**CBSL – Cystathionine beta-synthase, Gallus gallus**

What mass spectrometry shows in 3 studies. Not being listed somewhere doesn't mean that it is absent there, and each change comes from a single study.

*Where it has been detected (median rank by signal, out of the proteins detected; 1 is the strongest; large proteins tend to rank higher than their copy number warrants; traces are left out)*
• midbrain; no. 350 of 5800 (1 study)
• chondrogenic micromass culture; no. 910 of 5900 (1 study)

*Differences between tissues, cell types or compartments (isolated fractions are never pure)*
• Gallus gallus embryo cells | migrasomes (trypsin) vs cell body | 1.4× lower (n=2)